MTPN (Macaca fascicularis brain cDNA clone: QtrA-15978, similar to human myotrophin (MTPN), mRNA, RefSeq: NM_145808.1) in Macaca fascicularis

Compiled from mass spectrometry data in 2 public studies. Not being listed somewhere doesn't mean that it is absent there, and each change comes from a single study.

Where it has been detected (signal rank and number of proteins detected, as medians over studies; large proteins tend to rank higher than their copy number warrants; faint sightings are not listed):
cerebral cortex	#470 of 5300 (1 study)
spinal cord	#690 of 5200 (1 study)

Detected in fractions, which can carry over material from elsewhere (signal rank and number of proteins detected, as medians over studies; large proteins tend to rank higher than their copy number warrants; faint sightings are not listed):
cerebral cortex, synaptosomes	#1100 of 7900 (1 study)